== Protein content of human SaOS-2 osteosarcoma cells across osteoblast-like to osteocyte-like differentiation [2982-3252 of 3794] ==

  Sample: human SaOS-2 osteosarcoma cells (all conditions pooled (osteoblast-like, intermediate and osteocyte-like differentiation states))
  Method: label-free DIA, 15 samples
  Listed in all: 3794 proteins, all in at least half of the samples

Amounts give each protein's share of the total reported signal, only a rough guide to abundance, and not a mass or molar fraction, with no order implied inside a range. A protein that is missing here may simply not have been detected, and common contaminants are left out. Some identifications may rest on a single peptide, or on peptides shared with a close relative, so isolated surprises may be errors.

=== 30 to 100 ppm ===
gene name	protein name
ADARB1	Double-stranded RNA-specific editase 1
ADCY9	Adenylate cyclase type 9
AGPAT5	1-acyl-sn-glycerol-3-phosphate acyltransferase epsilon
APBB2	Amyloid beta precursor protein binding family B member 2
APOBEC3C	DNA dC->dU-editing enzyme APOBEC-3C
ARAF	Serine/threonine-protein kinase A-Raf
ARG2	Arginase-2, mitochondrial
ASAP3	Arf-GAP with SH3 domain, ANK repeat and PH domain-containing protein 3
ATG7	Ubiquitin-like modifier-activating enzyme ATG7
ATP2C1	Calcium-transporting ATPase type 2C member 1
AVEN	Cell death regulator Aven
CCNT1	Cyclin-T1
CD151	CD151 antigen
CEBPG	CCAAT/enhancer-binding protein gamma
CLCN7	H(+)/Cl(-) exchange transporter 7
CLIP2	CAP-Gly domain-containing linker protein 2
CTDP1	RNA polymerase II subunit A C-terminal domain phosphatase
DHX38	Pre-mRNA-splicing factor ATP-dependent RNA helicase PRP16
DMAP1	DNA methyltransferase 1-associated protein 1
DROSHA	Ribonuclease 3
EIF3C	Eukaryotic translation initiation factor 3 subunit C
EXOC8	Exocyst complex component 8
FOXO3	Forkhead box protein O3
FYN	Tyrosine-protein kinase Fyn
GATAD1	GATA zinc finger domain-containing protein 1
GGA2	ADP-ribosylation factor-binding protein GGA2
HJURP	Holliday junction recognition protein
IGF1R	Insulin-like growth factor 1 receptor
ILVBL	2-hydroxyacyl-CoA lyase 2
ITM2C	Integral membrane protein 2C
KDM1B	Lysine-specific histone demethylase 2
KIAA1143	Uncharacterized protein KIAA1143
KRT18	Keratin, type I cytoskeletal 18
LAMA5	Laminin subunit alpha-5
LMF2	Lipase maturation factor 2
LYPLAL1	Lysophospholipase-like protein 1
MAN2A1	Alpha-mannosidase 2
NAA25	N-alpha-acetyltransferase 25, NatB auxiliary subunit
NCOA6	Nuclear receptor coactivator 6
NEDD1	Protein NEDD1
NEDD4	NEDD4 E3 ubiquitin protein ligase
NSA2	Ribosome biogenesis protein NSA2 homolog
OPTN	Optineurin
OSBPL11	Oxysterol-binding protein-related protein 11
PACSIN2	Protein kinase C and casein kinase substrate in neurons protein 2
PCID2	PCI domain-containing protein 2
PECR	Peroxisomal trans-2-enoyl-CoA reductase
PIK3R4	Phosphoinositide 3-kinase regulatory subunit 4
PJA1	E3 ubiquitin-protein ligase Praja-1
PPP4R1	Serine/threonine-protein phosphatase 4 regulatory subunit 1
PPP5C	Serine/threonine-protein phosphatase 5
PTX3	Pentraxin-related protein PTX3
RAB34	Ras-related protein Rab-34
RABEP1	Rab GTPase-binding effector protein 1
RALGAPB	Ral GTPase-activating protein subunit beta
RAP2A	Ras-related protein Rap-2a
RASA1	Ras GTPase-activating protein 1
SH3BGRL2	SH3 domain-binding glutamic acid-rich-like protein 2
SLC29A1	Equilibrative nucleoside transporter 1
SLC38A10	Solute carrier family 38 member 10
SLC5A6	Sodium-dependent multivitamin transporter
SMARCD3	SWI/SNF-related matrix-associated actin-dependent regulator of chromatin subfamily D member 3
SRSF4	Serine/arginine-rich splicing factor 4
STAT2	Signal transducer and activator of transcription 2
SVIP	Small VCP/p97-interacting protein
TAF9B	Transcription initiation factor TFIID subunit 9B
TBC1D5	TBC1 domain family member 5
THOC1	THO complex subunit 1
TKFC	Triokinase/FMN cyclase
TLK1	Serine/threonine-protein kinase tousled-like 1
TPRG1L	Tumor protein p63-regulated gene 1-like protein
TRIM4	E3 ubiquitin-protein ligase TRIM4
TTN	Titin
VPS13D	Intermembrane lipid transfer protein VPS13D
YIPF6	Protein YIPF6
ZMPSTE24	CAAX prenyl protease 1 homolog
ZMYM3	Zinc finger MYM-type protein 3
ZNF830	Zinc finger protein 830

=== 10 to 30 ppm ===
gene	description
ABCD1	ATP-binding cassette sub-family D member 1
ACTN4	Alpha-actinin-4
ACTR8	Actin-related protein 8
ADI1	Acireductone dioxygenase
ADSS2	Adenylosuccinate synthetase isozyme 2
AIFM2	Ferroptosis suppressor protein 1
AKAP11	A-kinase anchor protein 11
AKAP17A	A-kinase anchor protein 17A
ANAPC4	Anaphase-promoting complex subunit 4
ANKIB1	Ankyrin repeat and IBR domain-containing protein 1
ANKMY2	Ankyrin repeat and MYND domain-containing protein 2
ANKRD17	Ankyrin repeat domain-containing protein 17
ANKRD27	Ankyrin repeat domain-containing protein 27
ARB2A	Cotranscriptional regulator ARB2A
ARL4C	ADP-ribosylation factor-like protein 4C
ARL6IP4	ADP-ribosylation factor-like protein 6-interacting protein 4
ARL6IP6	ADP-ribosylation factor-like protein 6-interacting protein 6
ARMC1	Armadillo repeat-containing protein 1
ASAP1	Arf-GAP with SH3 domain, ANK repeat and PH domain-containing protein 1
ATF7	Cyclic AMP-dependent transcription factor ATF-7
ATG2B	Autophagy-related protein 2 homolog B
ATP2B4	Plasma membrane calcium-transporting ATPase 4
AUP1	Lipid droplet-regulating VLDL assembly factor AUP1
AVL9	Late secretory pathway protein AVL9 homolog
B3GLCT	Beta-1,3-glucosyltransferase
BAG5	BAG family molecular chaperone regulator 5
BAP1	Ubiquitin carboxyl-terminal hydrolase BAP1
BCAR1	Breast cancer anti-estrogen resistance protein 1
CANT1	Soluble calcium-activated nucleotidase 1
CAPN7	Calpain-7
CCDC80	Coiled-coil domain-containing protein 80
CD99	CD99 antigen
CDCA5	Sororin
CELF1	CUGBP Elav-like family member 1
CENPV	Centromere protein V
CHST14	Carbohydrate sulfotransferase 14
CHSY1	Chondroitin sulfate synthase 1
CLN5	Bis(monoacylglycero)phosphate synthase CLN5
COG5	Conserved oligomeric Golgi complex subunit 5
DAPK1	Death-associated protein kinase 1
DHODH	Dihydroorotate dehydrogenase (quinone), mitochondrial
DHX16	RNA helicase
DUS3L	tRNA-dihydrouridine(47) synthase [NAD(P)(+)]-like
EEFSEC	Selenocysteine-specific elongation factor
EHD2	EH domain-containing protein 2
EHHADH	Peroxisomal bifunctional enzyme
EIF2B5	Translation initiation factor eIF2B subunit epsilon
EMC6	ER membrane protein complex subunit 6
ENPP1	Ectonucleotide pyrophosphatase/phosphodiesterase family member 1
ENPP2	Autotaxin
EPB41L5	Band 4.1-like protein 5
EPHA5	Ephrin type-A receptor 5
EPHB4	Ephrin type-B receptor 4
FAM117B	Protein FAM117B
FAM120C	Constitutive coactivator of PPAR-gamma-like protein 2
FNDC3B	Fibronectin type III domain-containing protein 3B
G3BP2	G3BP stress granule assembly factor 2
GFM2	Ribosome-releasing factor 2, mitochondrial
GFOD1	Glucose-fructose oxidoreductase domain-containing protein 1
GPALPP1	GPALPP motifs-containing protein 1
GPN1	GPN-loop GTPase 1
GPS2	G protein pathway suppressor 2
GPSM2	G-protein-signaling modulator 2
GRN	Progranulin
GTF3C3	General transcription factor 3C polypeptide 3
GXYLT1	Glucoside xylosyltransferase 1
HCFC1	Host cell factor C1
HDHD2	Haloacid dehalogenase-like hydrolase domain-containing protein 2
HECTD3	E3 ubiquitin-protein ligase HECTD3
HS3ST3B1	Heparan sulfate glucosamine 3-O-sulfotransferase 3B1
IFIT1	Antiviral innate immune response effector IFIT1
INTS12	Integrator complex subunit 12
JAGN1	Protein jagunal homolog 1
KIF21A	Kinesin-like protein KIF21A
KIFC1	Kinesin-like protein KIFC1
KIN	DNA/RNA-binding protein KIN17
KLC4	Kinesin light chain 4
KTI12	Protein KTI12 homolog
LSM14A	Protein LSM14 homolog A
LYRM7	Complex III assembly factor LYRM7
MAGEB2	Melanoma-associated antigen B2
MAGED1	Melanoma-associated antigen D1
MAN1A2	Mannosyl-oligosaccharide 1,2-alpha-mannosidase IB
MBD3	Methyl-CpG-binding domain protein 3
MBLAC2	Acyl-coenzyme A thioesterase MBLAC2
MCU	Calcium uniporter protein, mitochondrial
MED22	Mediator of RNA polymerase II transcription subunit 22
MEF2D	Myocyte-specific enhancer factor 2D
MEN1	Menin
MEPCE	7SK snRNA methylphosphate capping enzyme
MPG	DNA-3-methyladenine glycosylase
MROH1	Maestro heat-like repeat-containing protein family member 1
MRPL14	Large ribosomal subunit protein uL14m
MSI1	RNA-binding protein Musashi homolog 1
MTMR1	Phosphatidylinositol-3-phosphate phosphatase MTMR1
NAA40	N-alpha-acetyltransferase 40
NACC2	Nucleus accumbens-associated protein 2
NDUFAF5	Arginine-hydroxylase NDUFAF5, mitochondrial
NECAP1	Adaptin ear-binding coat-associated protein 1
NES	Nestin
NOM1	Nucleolar MIF4G domain-containing protein 1
NOP56	Nucleolar protein 56
NOP9	Nucleolar protein 9
NPC2	NPC intracellular cholesterol transporter 2
NR2C2AP	Nuclear receptor 2C2-associated protein
NT5DC1	5'-nucleotidase domain-containing protein 1
NUDT3	Diphosphoinositol polyphosphate phosphohydrolase 1
OSBPL5	Oxysterol-binding protein-related protein 5
OXSM	3-oxoacyl-[acyl-carrier-protein] synthase, mitochondrial
PAK1	Serine/threonine-protein kinase PAK 1
PAPSS2	Bifunctional 3'-phosphoadenosine 5'-phosphosulfate synthase 2
PCNT	Pericentrin
PHF14	PHD finger protein 14
PHF3	PHD finger protein 3
PIEZO1	Piezo-type mechanosensitive ion channel component 1
PIGU	GPI-anchor transamidase component PIGU
PNISR	Arginine/serine-rich protein PNISR
PRUNE1	Exopolyphosphatase PRUNE1
PSME4	Proteasome activator complex subunit 4
PSMG4	Proteasome assembly chaperone 4
PTGDS	Prostaglandin-H2 D-isomerase
PTH1R	Parathyroid hormone/parathyroid hormone-related peptide receptor
RAB12	Ras-related protein Rab-12
RACGAP1	Rac GTPase-activating protein 1
RAP1GDS1	Rap1 GTPase-GDP dissociation stimulator 1
RBMX2	RNA-binding motif protein, X-linked 2
RDH10	Retinol dehydrogenase 10
RGS19	Regulator of G-protein signaling 19
RIOX2	Ribosomal oxygenase 2
RNF214	RING finger protein 214
RPS6KA3	Ribosomal protein S6 kinase alpha-3
RRM2B	Ribonucleoside-diphosphate reductase subunit M2 B
RSBN1L	Lysine-specific demethylase RSBN1L
RTN1	Reticulon-1
RUNX1	Runt-related transcription factor 1
SAMD1	Sterile alpha motif domain-containing protein 1
SCAI	Protein SCAI
SDC2	Syndecan-2
SEC13	Protein SEC13 homolog
SEL1L	Protein sel-1 homolog 1
SELENOO	Protein adenylyltransferase SelO, mitochondrial
SET	SET nuclear proto-oncogene
SHROOM1	Protein Shroom1
SIAE	Sialate O-acetylesterase
SLC16A1	Monocarboxylate transporter 1
SLC25A40	Mitochondrial glutathione transporter SLC25A40
SLC38A1	Sodium-coupled neutral amino acid symporter 1
SLIT3	Slit homolog 3 protein
SLX9	Ribosome biogenesis protein SLX9 homolog
SPOCK1	Testican-1
SRA1	Steroid receptor RNA activator 1
SRPRB	Signal recognition particle receptor subunit beta
STK38L	Serine/threonine-protein kinase 38-like
STX17	Syntaxin-17
SUPT7L	STAGA complex 65 subunit gamma
SVIL	Supervillin
TAF7	Transcription initiation factor TFIID subunit 7
TBX2	T-box transcription factor TBX2
TCAF1	TRPM8 channel-associated factor 1
TCF20	Transcription factor 20
TDRD3	Tudor domain-containing protein 3
TEX264	Testis-expressed protein 264
TFE3	Transcription factor E3
TFIP11	Tuftelin-interacting protein 11
TGFBI	Transforming growth factor-beta-induced protein ig-h3
THG1L	Probable tRNA(His) guanylyltransferase
TMEM126A	Transmembrane protein 126A
TMEM87A	Transmembrane protein 87A
TNFSF9	Tumor necrosis factor ligand superfamily member 9
TOPBP1	DNA topoisomerase 2-binding protein 1
TRIP13	Pachytene checkpoint protein 2 homolog
TSSC4	U5 small nuclear ribonucleoprotein TSSC4
TTC13	Tetratricopeptide repeat protein 13
TWSG1	Twisted gastrulation protein homolog 1
UBAP2L	Ubiquitin associated protein 2 like
UBE2A	Ubiquitin-conjugating enzyme E2 A
UBFD1	Ubiquitin domain-containing protein UBFD1
UPF3B	Regulator of nonsense transcripts 3B
UXS1	UDP-glucuronic acid decarboxylase 1
VPS26C	Vacuolar protein sorting-associated protein 26C
VTI1B	Vesicle transport through interaction with t-SNAREs homolog 1B
WAPL	Wings apart-like protein homolog
WDR46	WD repeat-containing protein 46
XRCC4	DNA repair protein XRCC4
ZC3H7A	Zinc finger CCCH domain-containing protein 7A
ZC3H8	Zinc finger CCCH domain-containing protein 8
ZDHHC20	Palmitoyltransferase ZDHHC20
ZDHHC5	Palmitoyltransferase ZDHHC5
ZMYND8	MYND-type zinc finger-containing chromatin reader ZMYND8
ZNF280D	Zinc finger protein 280D
ZNF574	Zinc finger protein 574
ZNF592	Zinc finger protein 592
ZNF622	Cytoplasmic 60S subunit biogenesis factor ZNF622